## Homo sapiens NOB1 RNA-binding protein NOB1 [Q9ULX3] (entries 1 to 221 of 663)

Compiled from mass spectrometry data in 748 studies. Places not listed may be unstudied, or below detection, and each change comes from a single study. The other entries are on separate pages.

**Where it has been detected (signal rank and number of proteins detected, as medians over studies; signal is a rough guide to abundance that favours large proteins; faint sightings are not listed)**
* EGI-1 cells | #580 of 5800 (1 study)
* VL-17A cells | #640 of 6100 (1 study)
* MD55A3 cells | #820 of 7700 (1 study)
* OV81.2 cells | #890 of 7200 (1 study)
* HEK293 Flp-In cells | #970 of 8400 (1 study)
* HaCaT cells (Homo sapiens with Human alphaherpesvirus 1) | #830 of 5800 (1 study)
* LNCaP AI cells | #960 of 6700 (1 study)
* SU-DIPGXIII cells | #690 of 2600 (1 study)
* lymphoma cell lines | #1400 of 9100 (1 study)
* H460 cells | #1200 of 6500 (1 study)
* LP-1 cells | #1400 of 8100 (1 study)
* SW620 cells | #1200 of 6500 (5 studies, 740 to 1800)
* KG-1 cells | #1200 of 6000 (1 study)
* BLM cells | #1400 of 7700 (1 study)
* colon cancer cells | #1300 of 6100 (1 study)
* HaCaT cells | #1300 of 5800 (5 studies, 910 to 2600)
* H1299 cells | #1400 of 7500 (2 studies, 1000 to 1900)
* PLB-985 cells | #1300 of 5900 (1 study)
* SD-1 cells | #1300 of 5700 (1 study)
* HUVEC-CS cells | #1300 of 5900 (1 study)
* SKM-1 cells | #1400 of 6000 (1 study)
* OPM-2 cells | #1600 of 8100 (1 study)
* KM12SM cells | #1400 of 6700 (1 study)
* GSC456 glioblastoma stem cells | #1500 of 7000 (1 study)
* 1BR3-hTERT cells | #1600 of 7400 (1 study)
* T-REx-293 cells | #1500 of 7100 (2 studies, 1500 to 1600)
* HL-60 cells | #1400 of 5500 (4 studies, 830 to 2200)
* K562 cells | #1500 of 6100 (21 studies, middle half 1100 to 2300)
* ES-2 cells | #1300 of 4800 (1 study)
* osteosarcoma cells | #1600 of 7100 (1 study)
* QBI-293 cells | #1600 of 7000 (1 study)
* A431 cells | #1700 of 8000 (2 studies)
* HCT116 cells | #1400 of 5300 (33 studies, middle half 1100 to 1800)
* UM-UC-3 cells | #1200 of 4100 (2 studies)
* KM12C cells | #1600 of 6800 (1 study)
* SiHa cells (Homo sapiens with Human papillomavirus type 16) | #1200 of 3900 (1 study)
* EOL-1 cells | #1500 of 5900 (1 study)
* hematopoietic stem cells | #1100 of 3500 (1 study)
* U-87 MG cells | #1700 of 7900 (2 studies, 1300 to 2200)
* HEL92.1.7 cells | #1500 of 5800 (1 study)
* NB4 cells | #1500 of 6000 (1 study)
* MelJuSo cells | #1400 of 5000 (2 studies, 1200 to 1600)
* giant cell tumor of bone cells | #1700 of 7000 (1 study)
* Jurkat cells | #1600 of 6500 (15 studies, middle half 1500 to 2200)
* Ramos cells | #1400 of 4500 (5 studies, 860 to 2100)
* induced pluripotent stem cells | #1800 of 7500 (16 studies, middle half 1300 to 2100)
* Flp-In 293 cells | #1800 of 7700 (1 study)
* A431/CCKBR cells | #1200 of 3500 (1 study)
* IGROV1 cells | #1500 of 5200 (1 study)
* A375 cells | #1600 of 6000 (13 studies, middle half 1300 to 2100)
* LS1034 cells | #1800 of 7900 (1 study)
* H9 embryonic stem cells | #1400 of 4600 (1 study)
* JeKo-1 cells | #1600 of 5500 (1 study)
* RPMI-8226 cells | #1500 of 4900 (3 studies, 900 to 1600)
* SIG-M5 cells | #1600 of 5800 (1 study)
* colon organoids | #1800 of 7500 (1 study)
* KM12 cells | #1600 of 5500 (2 studies, 1300 to 1800)
* U1 cells (Homo sapiens with Human immunodeficiency virus 1) | #1700 of 6400 (1 study)
* OCI-AML5 cells | #1600 of 5900 (1 study)
* LUHMES cells | #1500 of 4700 (2 studies, 1200 to 1700)
* CHME3 cells | #1300 of 3800 (1 study)
* RCC4 cells | #1700 of 6300 (1 study)
* iPS cells | #1800 of 7100 (2 studies, 1600 to 2000)
* A2780 cells | #1800 of 7300 (3 studies, 1700 to 2900)
* SK-MEL-147 cells | #1900 of 8000 (1 study)
* RKO cells | #1600 of 5200 (9 studies, middle half 1400 to 2100)
* HEK293A cells | #1400 of 4400 (1 study)
* HCT-15 cells | #1600 of 5900 (2 studies, 1200 to 2100)
* HT-29 cells | #2000 of 8300 (4 studies, 1600 to 2400)
* trophectoderm-like cells | #2000 of 8600 (1 study)
* DU145 cells | #1700 of 6200 (2 studies, 1500 to 1900)
* U937 cells | #1600 of 5400 (6 studies, 1100 to 2300)
* MOLT-4 cells | #1600 of 5600 (2 studies, 1600 to 1700)
* aortic endothelial cells | #2100 of 8600 (1 study)
* cancer cell lines | #1900 of 6900 (2 studies, 1700 to 2100)
* OCI cells | #1200 of 2900 (1 study)
* iPSC-derived cardiomyocyte differentiation culture | #1500 of 4400 (1 study)
* LS180 cells | #2400 of 11000 (1 study)
* Burkitt lymphoma tumor | #1600 of 4900 (1 study)
* HEK293 cells | #1800 of 6000 (44 studies, middle half 1400 to 2100)
* 293T cells (Homo sapiens with Severe acute respiratory syndrome coronavirus 2) | #2000 of 7600 (1 study)
* metastatic pancreatic ductal adenocarcinoma tumor | #1900 of 7000 (1 study)
* 293T cells | #2000 of 7600 (1 study)
* HepG2 cells | #1900 of 7000 (16 studies, middle half 1600 to 2500)
* brain endothelial cells | #2100 of 8500 (1 study)
* bone marrow mesenchymal stem cells | #1700 of 5500 (2 studies, 1000 to 2400)
* RS4;11 cells | #1800 of 5800 (1 study)
* A549 cells (Homo sapiens with Simian adenovirus Y25 with Severe acute respiratory syndrome coronavirus 2) | #1900 of 6400 (1 study)
* osteoblasts | #2000 of 7100 (1 study)
* OCI-AML3 cells | #1600 of 4300 (3 studies, 1100 to 2400)
* HAP1 cells | #2000 of 7000 (12 studies, middle half 1300 to 2200)
* PSN1 cells | #2300 of 8900 (1 study)
* SK-MEL-28 cells | #2500 of 11000 (1 study)
* A549 cells | #2000 of 6400 (25 studies, middle half 1700 to 2700)
* SNU-C5 cells (Homo sapiens with Escherichia coli) | #2400 of 9100 (1 study)
* MEL202 R625G-DEG cells | #2200 of 7900 (1 study)
* HT-1080 cells | #1800 of 5000 (5 studies, 970 to 2600)
* THP-1 cells | #1800 of 5500 (14 studies, middle half 1600 to 2200)
* THP-1 cells (Homo sapiens with Semliki Forest virus) | #1800 of 4900 (1 study)
* MCF10A cells | #2100 of 6800 (6 studies, 1500 to 4100)
* tumor pericytes | #1900 of 5600 (1 study)
* OV231 cells | #2200 of 7200 (1 study)
* SUM159PT cells | #2000 of 6000 (4 studies, 1700 to 2800)
* SET-2 cells | #2000 of 5900 (1 study)
* HEK293T cells | #1900 of 5600 (40 studies, middle half 1200 to 2300)
* SW480 cells | #2100 of 6700 (8 studies, middle half 1600 to 2200)
* ACH-3P cells | #1300 of 2600 (1 study)
* KG-1a cells | #2000 of 6000 (1 study)
* UT-7 cells | #2000 of 5900 (1 study)
* embryonic stem cells | #2200 of 7100 (6 studies, 1700 to 2900)
* ML-2 cells | #2000 of 5800 (1 study)
* OE33 cells | #1900 of 5500 (1 study)
* H1792 cells | #1400 of 2900 (1 study)
* kidney endothelial cells | #2400 of 8500 (1 study)
* MV4-11 cells | #2100 of 6300 (6 studies, 1600 to 3000)
* OECM-1 cells | #2200 of 6700 (1 study)
* cultured cancer cells | #2400 of 8300 (1 study)
* SNU-C5 cells | #2400 of 8000 (1 study)
* LM3 cells | #1900 of 5300 (1 study)
* NCI-H292 cells | #2100 of 6000 (1 study)
* 22Rv1 cells | #2000 of 5500 (6 studies, 1100 to 2500)
* WM239A cells | #2300 of 7200 (1 study)
* NCI-H1975 cells | #2400 of 7900 (1 study)
* Huh7 cells | #2300 of 7500 (8 studies, middle half 2000 to 2700)
* naive pluripotent stem cells | #1800 of 4300 (1 study)
* C1R cells | #1300 of 2200 (1 study)
* A549-ACE2 cells (Homo sapiens with Severe acute respiratory syndrome coronavirus 2) | #2100 of 5700 (3 studies, 1500 to 2100)
* KYSE-270 cells | #2500 of 8300 (1 study)
* T cells | #1800 of 4400 (5 studies, 1600 to 3200)
* Calu-3 cells (Homo sapiens with Severe acute respiratory syndrome coronavirus 2) | #2400 of 7400 (3 studies, 2400 to 3300)
* melanoma | #2400 of 7400 (2 studies, 2000 to 2700)
* CHLA-266 cells | #1400 of 2700 (1 study)
* lung endothelial cells | #2500 of 8500 (1 study)
* A549-ACE2 cells | #2100 of 5700 (3 studies, 1400 to 2100)
* bladder cancer cell lines | #1900 of 4900 (1 study)
* A549-ACE2 cells (Homo sapiens with Severe acute respiratory syndrome-related coronavirus) | #2100 of 5700 (1 study)
* 1321N1 cells | #2900 of 11000 (1 study)
* pancreatic cancer cells | #2300 of 7000 (2 studies, 1800 to 2900)
* PL-21 cells | #2100 of 5700 (1 study)
* Calu-3 cells | #2400 of 7400 (2 studies, 2300 to 2500)
* pluripotent stem cells | #2100 of 5600 (1 study)
* gastric cancer cell lines | #2500 of 7500 (1 study)
* MEG-01 cells | #2400 of 7300 (2 studies, 1700 to 3100)
* DLD-1 cells | #1800 of 3800 (9 studies, middle half 1600 to 2100)
* QH cells | #1700 of 3500 (1 study)
* T-ALL cells | #2500 of 7500 (1 study)
* iPSC-derived midbrain progenitor cells | #2300 of 6700 (1 study)
* exocrine pancreas | #2400 of 6700 (1 study)
* H441 cells | #2500 of 7700 (2 studies, 2100 to 3000)
* Mono-Mac-6 cells | #2200 of 6000 (1 study)
* HEL cells | #2100 of 5500 (1 study)
* urothelial cells (Homo sapiens with BK polyomavirus) | #2500 of 7500 (1 study)
* renal proximal tubular epithelial cells (Homo sapiens with BK polyomavirus) | #2500 of 7500 (1 study)
* renal proximal tubular epithelial cells | #2500 of 7500 (1 study)
* MM.1S cells | #2200 of 5900 (7 studies, 1800 to 3200)
* soleus muscle | #2200 of 5800 (1 study)
* Hs 578T cells | #2200 of 5500 (1 study)
* SU.86.86 cells | #2600 of 7900 (1 study)
* Kasumi-1 cells | #1900 of 4500 (3 studies, 1800 to 2600)
* Huh7 cells (Homo sapiens with MERS coronavirus) | #2400 of 6900 (1 study)
* skin tumor | #2300 of 6500 (1 study)
* Caco-2 cells | #2200 of 5700 (4 studies, 1500 to 3900)
* HD-MB03 cells | #1900 of 4300 (2 studies)
* stem cell-derived cerebral organoids | #2200 of 5600 (1 study)
* Caki-1 cells | #1700 of 3400 (1 study)
* SNU-423 cells | #2400 of 6600 (1 study)
* AC16 cells | #2400 of 6500 (2 studies, 1900 to 2900)
* A549 cells (Homo sapiens with Influenza B virus) | #2200 of 5300 (1 study)
* MM6 cells | #2300 of 5900 (1 study)
* SH-SY5Y cells | #2600 of 7500 (11 studies, middle half 1500 to 3200)
* Huh7 cells (Homo sapiens with Severe acute respiratory syndrome coronavirus 2) | #2300 of 5900 (2 studies, 2200 to 2400)
* blastocyst | #2300 of 5800 (1 study)
* EBC-1 cells | #2500 of 7100 (1 study)
* H4 neuroglioma cells | #1800 of 3500 (1 study)
* HK-2 cells (Homo sapiens with Severe acute respiratory syndrome coronavirus 2) | #2000 of 4300 (1 study)
* AC16 cells (Homo sapiens with Severe acute respiratory syndrome coronavirus 2) | #2000 of 4400 (1 study)
* NCI-H1650 cells | #1700 of 3300 (1 study)
* ChiPS4 cells | #1900 of 3900 (1 study)
* SK-MEL-2 cells | #2500 of 6600 (1 study)
* SCaBER cells | #2200 of 5400 (1 study)
* SW480 and SW620 cells | #1800 of 3700 (1 study)
* urothelial cells | #2600 of 7500 (1 study)
* MIA PaCa-2 cells | #2400 of 6100 (9 studies, middle half 1900 to 2700)
* HUVEC | #2600 of 7500 (4 studies, 2200 to 3400)
* A549 cells (Homo sapiens with Influenza A virus) | #2600 of 7100 (4 studies, 2200 to 2900)
* HMy2.C1R cells | #2700 of 7700 (1 study)
* leukemic stem/progenitor cells | #2700 of 7800 (1 study)
* MOLM-13 cells | #2400 of 5800 (3 studies, 2200 to 2400)
* Patu-T cells | #1600 of 2800 (1 study)
* AML cells | #2300 of 5700 (3 studies, 1200 to 2600)
* MDA-MB-468 cells | #2900 of 8800 (2 studies, 2800 to 3000)
* OVCAR-3 cells | #2900 of 8700 (2 studies, 2300 to 3400)
* BT12 cells | #1500 of 2400 (1 study)
* Ishikawa cells | #2600 of 6800 (1 study)
* A-498 cells | #2700 of 7400 (1 study)
* PC-3 cells | #2600 of 7200 (6 studies, 2100 to 3100)
* EA.hy926 cells | #2800 of 7900 (2 studies, 1800 to 3700)
* MO3.13 cells | #1800 of 3200 (1 study)
* JHOC-5 cells | #2600 of 6900 (2 studies, 1700 to 3500)
* Flp-In T-REx 293 cells | #2900 of 8300 (1 study)
* blood outgrowth endothelial cells | #2900 of 8300 (1 study)
* JJN-3 cells | #2900 of 8400 (1 study)
* GP2d cells | #2500 of 6200 (1 study)
* SW1463 cells | #2900 of 8600 (1 study)
* NCH82 cells | #1600 of 2600 (1 study)
* kidney tubular epithelial cells | #3000 of 9200 (1 study)
* U2OS cells | #2600 of 6600 (13 studies, middle half 2100 to 3100)
* OCI-AML2 cells | #2300 of 5200 (2 studies, 1800 to 2900)
* IMR-90 cells | #2800 of 7500 (1 study)
* ME-1 cells | #2400 of 5800 (1 study)
* LNCaP cells | #2600 of 6400 (4 studies, 1800 to 4100)
* 143B cells | #2200 of 4500 (1 study)
* fibroblasts | #2800 of 7300 (3 studies, 2700 to 3900)
* imBMEP-A cells | #1900 of 3500 (1 study)
* Caco-2 cells (Homo sapiens with Severe acute respiratory syndrome coronavirus 2) | #2300 of 5100 (4 studies, 2000 to 3100)
* SKOV3-IP1 cells | #2600 of 6300 (1 study)
* SK-N-SH cells (Homo sapiens with Severe acute respiratory syndrome coronavirus 2) | #2200 of 4600 (1 study)
* colorectal cancer organoids | #2600 of 6300 (2 studies, 2100 to 3000)
* Huh7 cells (Homo sapiens with SARS coronavirus) | #2600 of 6500 (1 study)
* A549 cells (Homo sapiens with Human adenovirus C serotype 5) | #2400 of 5600 (1 study)
* trophoblast stem cells | #2400 of 5200 (2 studies, 2200 to 2500)